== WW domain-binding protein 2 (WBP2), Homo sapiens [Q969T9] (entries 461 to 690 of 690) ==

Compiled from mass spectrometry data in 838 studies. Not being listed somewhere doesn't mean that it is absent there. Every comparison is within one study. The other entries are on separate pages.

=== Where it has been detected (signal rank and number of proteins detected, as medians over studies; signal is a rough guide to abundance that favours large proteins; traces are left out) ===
NALM-6 cells; no. 4600 of 8100 (1 study)
fibroblasts (Homo sapiens with Murine respirovirus); no. 4400 of 7300 (1 study)
SNU-C5 cells (Homo sapiens with Escherichia coli); no. 4900 of 9100 (1 study)
SD-1 cells; no. 3900 of 5700 (1 study)
LP-1 cells; no. 4700 of 8100 (1 study)
H441 cells; no. 4500 of 7600 (1 study)
ovarian clear cell carcinoma cells; no. 4100 of 6100 (1 study)
GSC456 glioblastoma stem cells; no. 4400 of 7000 (1 study)
tumor; no. 4100 of 6200 (1 study)
OPM-2 cells; no. 4800 of 8100 (1 study)
PLB-985 cells; no. 4100 of 5900 (1 study)
LS1034 cells; no. 4700 of 7900 (1 study)
HFFF2 cells; no. 4400 of 6700 (1 study)
choroid plexus organoids; no. 4400 of 6300 (1 study)
fibroblasts (Homo sapiens with Human betaherpesvirus 5); no. 4600 of 6900 (1 study)
HaCaT cells (Homo sapiens with Human alphaherpesvirus 1); no. 4500 of 6600 (1 study)
MD55A3 cells; no. 5000 of 7700 (1 study)
Huh7 cells (Homo sapiens with Severe acute respiratory syndrome coronavirus 2); no. 5100 of 7600 (1 study)
JJN-3 cells; no. 5500 of 8400 (1 study)
renal proximal tubular epithelial cells; no. 5200 of 7500 (1 study)
MEL202 R625G-DEG cells; no. 5400 of 7900 (1 study)
renal proximal tubular epithelial cells (Homo sapiens with BK polyomavirus); no. 5200 of 7500 (1 study)

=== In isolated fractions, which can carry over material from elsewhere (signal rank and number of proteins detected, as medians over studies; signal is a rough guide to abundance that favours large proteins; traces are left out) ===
hippocampus, extracellular vesicles; no. 84 of 870 (1 study)
blood serum, peptide fraction; no. 36 of 140 (1 study)
prefrontal cortex, extracellular vesicles; no. 92 of 820 (1 study)
caudate nucleus, extracellular vesicles; no. 100 of 840 (1 study)
NGP cells, plasma membrane; no. 450 of 5500 (1 study)
HEK293F cells, cytoplasm; no. 570 of 5700 (1 study)
white matter, extracellular vesicles; no. 450 of 3500 (1 study)
IMR-90 cells, soluble fraction; no. 670 of 7100 (1 study)
HEK293F cells, cytosol; no. 440 of 2900 (1 study)
HEK293T cells, lysosomes; no. 500 of 2700 (1 study)
A549 cells, late endosomes (Homo sapiens with Influenza A virus); no. 880 of 7200 (1 study)
MCF7 cells, extracellular vesicles; no. 590 of 2600 (1 study)
A549 cells, early endosomes (Homo sapiens with Influenza A virus); no. 1000 of 7400 (1 study)
spinal cord, synaptoneurosomes; no. 890 of 5500 (1 study)
vascular smooth muscle cells, extracellular vesicles; no. 1100 of 3900 (1 study)
Jurkat cells, extracellular vesicles; no. 1200 of 4600 (1 study)
angular gyrus, Sarkosyl-soluble fraction; no. 1200 of 4000 (1 study)
angular gyrus, sarkosyl-insoluble fraction; no. 1600 of 7500 (1 study)
hippocampus, lysis buffer extract; no. 1300 of 4300 (1 study)
HBEC34-KT cells, culture medium; no. 1400 of 5000 (1 study)
HEK293F cells, nucleus; no. 1500 of 5100 (1 study)

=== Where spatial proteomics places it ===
cytosol; Flp-In 293 cells, SGBS adipocytes, SGBS preadipocytes, A549 cells

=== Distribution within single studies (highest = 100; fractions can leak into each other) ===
haematopoietic and lymphoid cancer cell lines 100, autonomic ganglia cancer cell lines 92, kidney cancer cell lines 80, skin cancer cell lines 76, down to thyroid cancer cells 30
HCC70 cells 100, MCF7 cells 95, SK-BR-3 cells 95, LCC2 cells 88, down to HCC1569 cells 36
T47D cells 100, MDA-MB-157 cells 63, MCF7 cells 56, HCC1143 cells 45, down to CAL-51 cells 25
foreskin fibroblasts 100, induced pluripotent stem cells 67, embryoid bodies 36
induced pluripotent stem cells 100, RKO cells 81, HT-29 cells 21
MM6 cells 100, MV4-11 cells 96, PL-21 cells 91, Mono-Mac-6 cells 85, down to U-937 cells 20
SK-MEL-1 cells 100, SH-4 cells 71, G-361 cells 54, SK-MEL-3 cells 36, down to RPMI-7951 cells 15
COR-L24 cells 100, TT cells 70, KYSE-270 cells 16, SU.86.86 cells 6
SK-N-AS cells 100, HEK293T cells 67, Jurkat cells 53, CAL-33 cells 17
HLE cells 100, HLF cells 52, SNU-387 cells 49, SNU-182 cells 42, down to HuH-6 cells 5
MCF7 cells 100, LPS141 cells 94, A431 cells 86, Jurkat cells 85, down to NCI-H2030 cells 23
Panc 10.05 cells 100, PANC-1 cells 83, AsPC-1 cells 33, HPAC cells 31, down to SW1990 cells 11
HLE cells 100, HLF cells 52, SNU-387 cells 49, PH5CM-LTb1 cells 48, down to Huh-6 cells 5
CaOV3 cells 100, ES-2 cells 74, NIH:OVCAR-3 cells 70, JHOC-5 cells 62, down to IGROV1 cells 19
NOMO-1 cells 100, MOLM-16 cells 52, K562 cells 37
MDA-MB-231 cells 100, MCF10A cells 11, BT-549 cells 9
fractions of MDA-MB-231 cells: small extracellular vesicles 100, blebbisomes 79, large extracellular vesicles 45, motile vesicles 44

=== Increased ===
dBET6-resistant vs parental — human A1847 ovarian cancer cells — 1.8x (n=4)
thalidomide-degrader-resistant vs parental — human A1847 ovarian cancer cells — 1.8x (n=4)
auranofin vs untreated control — human A375 melanoma cells — 1.6x (n=3)
gefitinib (48 h) vs untreated, both with control siRNA — human A431 epidermoid carcinoma cells — 1.4x (n=3)
NS1 G184R vs NS1 G184 virus (dsRNA-binding mutant, F103/M106 background) — human A549 cells — 2.5x (n=6)
RTCB knockout vs non-targeting control, both pre-treated with interferon alpha — human A549 lung adenocarcinoma cells pre-treated with interferon alpha — 1.5x (n=4)
doxycycline-induced EWSR1-FLI1 knockdown vs untreated — human A673 Ewing sarcoma cells with doxycycline-inducible EWSR1-FLI1 shRNA — 1.6x (n=3)
term vs second trimester gestation — extracellular vesicles isolated from human amniotic fluid — 2.3x (n=6)
SARS-CoV-2 infection vs mock, both vehicle-treated — primary normal human bronchial epithelial cells (NHBE) grown in culture — 1.9x (n=6)
3 µM Compound X (18 h) vs DMSO vehicle — primary human intrahepatic cholangiocytes grown in culture — 1.5x (n=3)
differentiated cells vs stem cells — differentiated epithelial cells of human colon organoids grown in vitro vs stem cells of human colon organoids grown in vitro — 1.6x (n=3)
1% O2 vs 20% O2 for 7 days — primary human coronary artery endothelial cells cultured for 7 days — 1.8x (n=5)
cortical organoids (IDMA medium) vs undifferentiated iPSCs — 10-week cortical organoids differentiated from human induced pluripotent stem cells vs human induced pluripotent stem cells (UCLiOO017-A-1 line) — 1.9x (n=3)
Torin plus ATR inhibitor vs Torin alone — cultured human cells (FamC set) — 1.5x (n=4)
90 days of differentiation vs undifferentiated stem cells — human neocortex-derived neuroepithelial stem cell cultures — 1.9x (n=3)
rosiglitazone vs solvent control — adipocytes differentiated in culture from stromal vascular fraction cells of human subcutaneous adipose tissue — 1.7x (n=7)
orthochromatic stage vs polychromatophilic stage — FACS-sorted erythroid cells from in vitro differentiation of human CD34+ hematopoietic stem and progenitor cells — 1.5x (n=4)
doxycycline-induced EWSR1-FLI1 knockdown vs untreated — human EW-7 Ewing sarcoma cells with doxycycline-inducible EWSR1-FLI1 shRNA — 1.6x (n=3)
ADAM12S overexpression vs ZsGreen control — human H1688 small cell lung cancer cells stably expressing ZsGreen — 2.7x (n=3)
chloroquine vs untreated — human Hap1 cells — 1.6x (n=2)
gefitinib-resistant HCC827/GR vs parental HCC827 — human HCC827 lung adenocarcinoma cells — 2.6x (n=3)
COX6B1 knockout vs wild type — human HEK293 cells — 1.5x (n=3)
LYSET knockout vs wild type — lysosomes purified from human HEK293T cells — 2.4x (n=3)
HNF4A DNA-binding domain deletion vs wild type, at day 9 — hepatic progenitor cells (day 9 of differentiation) derived from human embryonic stem cells — quantified only in Day 9 DBD mutant (n=4)
sodium butyrate (0.5 mM, 5 days) vs undifferentiated — human HL-60 clone 15 cells — 1.6x (n=4)
sodium butyrate plus IL-5 (5 days) vs undifferentiated — human HL-60 clone 15 cells — 1.7x (n=4)
elesclomol with CuCl2 vs vehicle (DMSO) — human HT-1080 fibrosarcoma cells — 1.7x (n=3)
PSTK knockout vs wild type, both treated with BSO — human HT-1080 cells — 1.5x (n=5)
10 mM FAC vs untreated — human Huh7 hepatoma cells — 2x (n=4)
10 mM FAC with copper vs untreated — human Huh7 hepatoma cells — 2.2x (n=4)
day 7 vs day 0 of differentiation — human imBMEP-A immortalized bone marrow erythroid progenitor cells — 4.9x (n=8)
serum starvation (0.01% FBS, 1 day) vs complete medium — proliferative early-passage human IMR90 lung fibroblasts — 2.3x (n=3)
day 10 vs day 0 of neuronal differentiation — H9 human embryonic stem cells differentiating into induced neurons by NGN2 induction — 1.5x (n=2)
day 7 of neuronal induction vs undifferentiated iPSCs — human iPSC-derived cells carrying doxycycline-inducible NGN2, cultured feeder-free — 2x (n=3)
day 14 of neuronal induction vs undifferentiated iPSCs — human iPSC-derived cells carrying doxycycline-inducible NGN2, cultured feeder-free — 1.5x (n=3)
day 10 of neuronal differentiation vs undifferentiated iPSCs — human KOLF2.1J iPSCs differentiated into neurons in culture — 4.9x (n=5)
day 14 of neuronal differentiation vs undifferentiated iPSCs — human KOLF2.1J iPSCs differentiated into neurons in culture — 3.9x (n=5)
day 21 of neuronal differentiation vs undifferentiated iPSCs — human KOLF2.1J iPSCs differentiated into neurons in culture — 3x (n=5)
day 28 of neuronal differentiation vs undifferentiated iPSCs — human KOLF2.1J iPSCs differentiated into neurons in culture — 2.6x (n=5)
pitavastatin plus GGPP vs pitavastatin alone, in BRAF-inhibitor resistant cells — human K029A melanoma cells — 1.4x (n=3)
PMA vs untreated, in SNORD98-inactivated cells — human K562 cells with SNORD98 gene inactivated — 1.8x (n=4)
PMA vs untreated, in SNORD91A-inactivated cells — human K562 cells with SNORD91A gene inactivated — 1.7x (n=4)
MYLIP knockdown vs non-targeting control — lysosomes isolated by Lyso-IP from human K562 CRISPRi cells (total lysosomal extract) — 1.7x (n=3)
ATP6V1E1 knockdown vs non-targeting control — lysosomes isolated by Lyso-IP from human K562 CRISPRi cells (total lysosomal extract) — 3.5x (n=3)
10 nM R1881 vs ethanol vehicle — human LNCaP cells grown in charcoal-stripped serum medium — 2.1x (n=3)
day 15 of differentiation vs day 0, wild type — human LUHMES cells differentiated towards neurons in culture — 2.3x (n=3)
transformed M1B26 cells vs MCF10A cells — FACS-sorted green-labelled human M1B26 cells (transformed MCF10A derivative) vs FACS-sorted red-labelled human MCF10A breast epithelial cells — 1.7x (n=5)
M1 macrophages vs monocytes — monocyte-derived myeloid cells from healthy human blood donors vs monocytes from healthy human blood donors — 2.1x (n=3)
M2 macrophages vs monocytes — monocyte-derived myeloid cells from healthy human blood donors vs monocytes from healthy human blood donors — 2.5x (n=3)
FGF2 (24 h) vs control — human MCF-7 breast cancer cells — 1.6x (n=3)
long-term estrogen-deprived (LTED) cells in their own estrogen-free medium vs parental cells in normal medium — human MCF7 breast cancer cells — 1.5x (n=3)
globular adiponectin 5 ug/ml (48 h pretreatment) vs untreated — secondary-generation mammospheres of human MCF-7 breast cancer cells — 4.3x (n=3)
cisplatin-resistant vs cisplatin-sensitive — human MDA-MB-231 triple-negative breast cancer cells — 1.5x (n=3)
palbociclib (7 days) vs DMSO, in serum-containing medium — human MDA-MB-231 breast cancer cells — 1.6x (n=2)
MDA-MB-231 triple-negative breast cancer cells vs non-tumorigenic MCF-10A cells — human MDA-MB-231 breast cancer cells vs human MCF-10A breast epithelial cells — 9x (n=9)
radioresistant vs parental (radiosensitive) — human MDA-MB-231 triple-negative breast cancer cells — 1.5x (n=3)
CPYPP (10 µM, 24 h) vs untreated — human MDA-MB-435 cells — quantified only in CPYPP (n=2)
JPH203 plus MK-2206 vs JPH203 alone — human MIA PaCa-2 pancreatic cancer cells — 1.3x (n=3)
doxycycline-induced CDS2 knockout vs DMSO vehicle — human OMM2.5 uveal melanoma cells expressing Cas9 with a doxycycline-inducible CDS2 sgRNA — 1.5x (n=3)
BCL2 inhibitor (72 h) vs DMSO — human high-grade serous ovarian cancer cells — 2.2x (n=3)
JWJ-01-306 (3 days) vs DMSO — human pancreatic ductal adenocarcinoma cells — 1.9x (n=3)
JWJ-01-306 (5 days) vs DMSO — human pancreatic ductal adenocarcinoma cells — 2.3x (n=3)
sotorasib plus JWJ-01-306 vs sotorasib alone (5 days) — human pancreatic ductal adenocarcinoma cells — 1.7x (n=3)
day 8 vs day 0 of neuronal induction, 2D culture — human ReNcell neural stem cells differentiated into neurons — 2.2x (n=2)
day 18 vs day 0 of neuronal induction, 2D culture — human ReNcell neural stem cells differentiated into neurons — 2.5x (n=2)
10 µM TCBPS vs DMSO (4 days) — in vitro differentiated human SGBS adipocytes — 1.6x (n=4)
differentiated vs undifferentiated, wild type — human SH-SY5Y neuroblastoma cells — 3.4x (n=3)
10-fold excess cysteine vs complete medium (24 h) — human SKBR3 cells — 1.9x (n=3)
periprosthetic joint infection vs non-infectious arthroplasty failure — sonicate fluid from arthroplasty components removed at revision surgery from people — 2.1x (n=24)
day 60 vs day 40 — intact dorsal forebrain-enriched telencephalic organoids grown from human H9 embryonic stem cells — 1.6x (n=3)
LPS + IFNγ (48 h) vs PBS control — PMA-differentiated human THP-1 macrophages — 4.2x (n=4)
2% DMSO vs N2B27 medium without DMSO — human naive pluripotent stem cells differentiated in 2D culture toward trophectoderm — 1.9x
1 nM R1881 for 14 h vs DMSO — human VCaP prostate cancer cells after 2 days in hormone-deprived medium — 1.6x (n=3)
1 nM R1881 for 28 h vs DMSO — human VCaP prostate cancer cells after 2 days in hormone-deprived medium — 1.8x (n=3)
reconditioning with whole blood vs decellularized — tissue-engineered human veins — 2.9x (n=15)

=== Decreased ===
PTGES3 CRISPRi knockdown vs control sgRNA — human 22Rv1 prostate cancer cells expressing CRISPRi — 1.5x (n=3)
influenza A virus infection (18 h) vs mock — human A549 cells — 1.6x (n=3)
IFN-beta deltaS13 10x vs mock — human A549 lung epithelial cells carrying an ISG15-promoter Renilla reporter (AIR cells) — 1.7x (n=3)
Alzheimer's disease vs age-matched controls — angular gyrus of human brain, sarkosyl-insoluble fraction — 1.6x (n=44)
EBV infection (7 days) vs uninfected — primary B cells isolated from human peripheral blood and cultured — 1.4x (n=3)
bone marrow (immature) reticulocytes vs circulating reticulocytes — human bone marrow reticulocytes vs human circulating reticulocytes isolated from peripheral blood — 1.7x (n=4)
prototypic OROV BeAn infection vs mock — brain organoids derived from human induced pluripotent stem cells — 2.3x (n=3)
novel reassortant OROV infection vs mock — brain organoids derived from human induced pluripotent stem cells — 2.1x (n=3)
ancestral SARS-CoV-2 (3 days) vs UV-inactivated ancestral virus — human Calu-3 lung adenocarcinoma cells — 1.4x (n=3)
ancestral SARS-CoV-2 (3 days) vs not infected — human Calu-3 lung adenocarcinoma cells — 1.4x (n=3)
alpha variant SARS-CoV-2 (3 days) vs not infected — human Calu-3 lung adenocarcinoma cells — 1.5x (n=3)
ancestral SARS-CoV-2 (7 days) vs not infected — human Calu-3 lung adenocarcinoma cells — 1.3x (n=3)
alpha variant SARS-CoV-2 (7 days) vs not infected — human Calu-3 lung adenocarcinoma cells — 1.4x (n=3)
FBL knockdown vs scrambled control, 96 h — cultured human cells — 1.3x (n=3)
embryoid bodies vs iPSCs — embryoid bodies differentiated from human hi12 iPSCs vs human hi12 induced pluripotent stem cells — 1.7x (n=3)
toxic epidermal necrolysis vs healthy skin — pan-cytokeratin-positive keratinocytes laser-microdissected from FFPE skin biopsies of people — 1.6x (n=5)
STIL vs FOXJ1-negative epithelium — laser-microdissected epithelial cells from human fallopian tube lesions and high-grade serous carcinoma — 2.1x (n=8)
invasive carcinoma vs FOXJ1-negative epithelium — laser-microdissected epithelial cells from human fallopian tube lesions and high-grade serous carcinoma — 2.2x (n=6)
Alzheimer's disease (Braak 4-6) vs non-demented controls (Braak 0-3) — frontal cortex tissue homogenates from human donors — 1.5x (n=30)
TSPAN2 overexpression vs CD63 overexpression — extracellular vesicles from human HEK-293T cells — 1.9x (n=3)
MVA infection with cytosine arabinoside (18 h) vs mock-infected — human HFFF-TERT telomerase-immortalised foreskin fibroblasts — 1.3x (n=2)
narciclasine (24 h) vs DMSO — human HMC3 microglial cells — 2.4x (n=3)
day 1 vs day 0 of neuronal differentiation — H9 human embryonic stem cells differentiating into induced neurons by NGN2 induction — 1.7x (n=2)
day 2 vs day 0 of neuronal differentiation — H9 human embryonic stem cells differentiating into induced neurons by NGN2 induction — 1.6x (n=2)
day 4 vs day 0 of neuronal differentiation — H9 human embryonic stem cells differentiating into induced neurons by NGN2 induction — 1.8x (n=2)
day 6 vs day 0 of neuronal differentiation — H9 human embryonic stem cells differentiating into induced neurons by NGN2 induction — 1.8x (n=2); this study has 2 more such comparisons
lesional vs non-lesional skin of psoriasis patients — laser-microdissected inner epidermis (excluding stratum corneum) of human skin biopsies — 1.6x (n=8)
lesional psoriasis skin vs healthy control skin — laser-microdissected inner epidermis (excluding stratum corneum) of human skin biopsies — 1.7x (n=8)
day 60 vs day 5 of maturation, cTnC D65A mutant — human iPSC-derived cardiomyocytes — 3.6x (n=3)
day 17 of differentiation vs day 0 — human induced pluripotent stem cells differentiated into keratinocytes in culture — 2.2x (n=5)
day 7 of differentiation vs day 0 iPSCs — human Ff-I01 iPSCs differentiated into hepatocyte-like cells in 2D culture — 2.9x (n=3)
day 9 of differentiation vs day 0 iPSCs — human Ff-I01 iPSCs differentiated into hepatocyte-like cells in 2D culture — 3.2x (n=3)
day 11 of differentiation vs day 0 iPSCs — human Ff-I01 iPSCs differentiated into hepatocyte-like cells in 2D culture — 5.4x (n=3)
day 13 of differentiation vs day 0 iPSCs — human Ff-I01 iPSCs differentiated into hepatocyte-like cells in 2D culture — 3.2x (n=3)
day 21 of differentiation vs day 0 iPSCs — human Ff-I01 iPSCs differentiated into hepatocyte-like cells in 2D culture — 4.9x (n=3)
pitavastatin (24 h) vs DMSO, in BRAF-inhibitor resistant cells — human K029A melanoma cells — 1.3x (n=3)
differentiation day 3 (72 h) vs proliferating myoblasts (day -1) — immortalized human KM155C25 skeletal muscle satellite cells — 1.5x (n=3)
differentiation day 4 (96 h) vs proliferating myoblasts (day -1) — immortalized human KM155C25 skeletal muscle satellite cells — 1.6x (n=3)
lung adenocarcinoma vs matched adjacent normal lung — surgically resected lung tissue from lung adenocarcinoma patients — 1.9x (n=22)
lung tumor vs normal tumor-adjacent tissue — lung tissue of non-small cell lung cancer patients — 1.6x (n=25)
co-culture with MDA-MB-231 cells (24 h, Transwell) vs culture alone — human MCF7 breast cancer cells — 1.3x (n=3)
tamoxifen-resistant (TAMR) vs parental, both serum-starved and unstimulated — human MCF7 breast cancer cells — 1.5x (n=3)
BMH-21 (18 h) vs untreated — human MDA-MB-231 breast cancer cells — 1.6x (n=5)
JPH203 vs untreated — human MIA PaCa-2 pancreatic cancer cells — 1.3x (n=3)
dexamethasone plus spironolactone 10 µM vs solvent control — human MM1.S multiple myeloma cells — 1.5x (n=4)
interleukin-4 (M2a polarisation) vs M-CSF-only control — surface proteins of human monocyte-derived macrophages differentiated in culture from CD14+ blood monocytes — 2.7x (n=2)
500 nM brequinar (7 days) vs DMSO — human PaTu-8902 pancreatic cancer cells — 1.7x (n=3)
5 uM brequinar (7 days) vs DMSO — human PaTu-8902 pancreatic cancer cells — 2.5x (n=3)
long-term zinc treatment vs untreated — human PC-3 prostate cancer cells — 2.8x (n=3)
signet ring carcinoma cells vs non-cancerous epithelial cells — laser-microdissected cells from formalin-fixed prostate tissue of a patient with signet ring cell carcinoma — 2.1x (n=3)
vemurafenib-resistant vs vemurafenib-sensitive parental cells — human RKO colon carcinoma cells — 1.6x (n=7)
KSFM vs MEM culture medium in RWPE-1 cells — human RWPE-1 benign prostate epithelial cells — 3x (n=3)
10 µM TBBPA vs DMSO (8 days) — in vitro differentiated human SGBS adipocytes — 2.8x (n=4)
10 µM TCBPA vs DMSO (8 days) — in vitro differentiated human SGBS adipocytes — 1.5x (n=4)
doxycycline-induced EWSR1-FLI1 knockdown vs untreated — human SK-ES-1 Ewing sarcoma cells with doxycycline-inducible EWSR1-FLI1 shRNA — 1.5x (n=3)
4 days vs 0 min of differentiation — human pluripotent stem cells differentiating into cerebral organoids — 1.7x (n=4)
8 days vs 0 min of differentiation — human pluripotent stem cells differentiating into cerebral organoids — 1.6x (n=4)
MVA infection (12 h) vs mock-infected (12 h) — PMA-differentiated human THP-1 macrophages — 1.3x (n=2)
fibroid vs myometrium — uterine fibroid tissue from women undergoing surgery vs uterine myometrium tissue from women undergoing surgery for uterine fibroids — 1.4x (n=39)

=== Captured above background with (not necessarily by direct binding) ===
RHBDL4 Dap trap vs catalytically dead Ala RHBDL4 — RHBDL4 substrate-trap pull-downs from human cells — quantified only in Dap trap (n=3)
miniTurbo-NEDD4-1 proximity labeling vs miniTurbo alone — streptavidin pull-downs of biotinylated proteins from human T-REx Flp-In HEK293 cells expressing Flag-miniTurbo — 26x (n=2)
EPHB6-BirA*-FLAG pull-down vs YFP-BirA*-FLAG control — streptavidin pull-downs from human Flp-In T-REx HEK293 cells expressing BirA* fusion proteins, treated with tetracycline and biotin — 7x (n=3)
APEX2-CFTR WT pull-down vs non-transfected cells — streptavidin pull-downs of biotinylated proteins from human HEK293 cells — quantified only in APEX2-CFTR WT (n=3)
YAP1 antibody IP in parental cells vs YAP1 antibody IP in YAP1 knockout cells — endogenous immunopurifications from human HEK293A cells — quantified only in YAP1 IP (n=3)
anti-CCT3 IP vs mock IgG IP, nuclear fraction — pull-downs from the nuclear fraction of DSP-crosslinked human HEK293-F cells — quantified only in nucleus CCT3 (n=4)
anti-SSBP1 antibody vs control IgG — antibody-guided proximity-labeling pull-downs from human HEK293T cells — quantified only in SSBP1 antibody (n=3)
ubiquitin pull-down vs empty beads — Strep-Tactin pull-downs from human HEK293T cell lysate — 12x (n=3)
FLAG-YAP S127A pull-down vs GFP control pull-down — anti-FLAG pull-downs from human umbilical vein endothelial cells (HUVECs) transduced with adenovirus — quantified only in YAP bait (n=3)
anti-ER pull-down vs rabbit IgG, both DMSO-treated — RIME pull-downs from human MCF7 cells — quantified only in ER DMSO (n=4)
anti-ER pull-down vs rabbit IgG, both Nutlin-treated — RIME pull-downs from human MCF7 cells — quantified only in ER Nutlin (n=4)

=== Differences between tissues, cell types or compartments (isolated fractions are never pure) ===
primary adipocytes vs stromal vascular fraction — Homo sapiens — 1.7x lower (n=7)
density fraction 7 (mitochondria-enriched EVs) vs fraction 4 (endo-lysosomal-enriched EVs) — extracellular vesicles isolated by density gradient from postmortem brain tissue of individuals with Alzheimer's disease — 1.6x higher (n=8)
nucleus vs cytosol, resting cells — Homo sapiens CD4+ T cells — 3.7x lower (n=3)
membrane/organelle fraction vs cytosol, resting cells — Homo sapiens CD4+ T cells — 2.7x lower (n=3)
isolated cerebral vessels vs bulk cortical tissue — cortical brain tissue of healthy adult humans — 6.6x lower (n=4)
extracellular vesicles vs input CSF — Homo sapiens cerebrospinal fluid — 2.2x higher (n=2, technical repeats)
nucleus vs cytoplasm in mock-infected cells — Homo sapiens cultured cells — 8.6x lower (n=4)
fibroblasts vs iPSCs — Homo sapiens — 1.5x higher (n=3)
nuclear fraction vs cytoplasmic fraction — Homo sapiens HEK293F cells — 2.9x lower (n=4)
HepG2 cells vs PH5CH hepatocytes — Homo sapiens — 3.5x lower (n=3)
HLE cells vs PH5CH hepatocytes — Homo sapiens — 2.3x higher (n=3)
HT-29 cells vs iPSCs — Homo sapiens — 4.7x lower (n=3)
hiPS cells vs HEK293 cells, both carrying inducible KRAB-dCas9 — Homo sapiens — 2.3x lower (n=3)
100,000 g pellet vs 10,000 g pellet — extracellular vesicles from conditioned medium of human Jurkat cells — 1.7x higher (n=3)
KURAMOCHI vs NIHOVCAR3 cells — Homo sapiens — 2.5x lower (n=6)
KURAMOCHI vs CAOV3 cells — Homo sapiens — 3.6x lower (n=6)
MoVes vs small EVs — extracellular vesicles from human MDA-MB-231 breast cancer cells — 2.2x lower (n=3)
hSYN1::dTomato+ neurons vs SOX2::EGFP+ progenitors at day 40 — Homo sapiens — 2x higher (n=3)
hSYN1::dTomato+ neurons vs SOX2::EGFP+ progenitors at day 60 — Homo sapiens — 1.9x higher (n=3)
hSYN1::dTomato+ neurons vs SOX2::EGFP+ progenitors at day 90 — Homo sapiens — 1.4x higher (n=3)
islets vs exocrine tissue, non-pregnant — Homo sapiens — 1.8x lower (n=6)
PC3 vs 22RV1 cells, both vehicle controls in full medium — Homo sapiens — 1.9x lower (n=2)
subacromial bursa vs supraspinatus tendon — Homo sapiens — 1.6x higher (n=7)

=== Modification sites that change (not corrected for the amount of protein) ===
K62 acetylation (Q969T9): MS-275 (3 µM, 24 h) vs untreated — human HAP1 cells — 1.5x lower (n=3)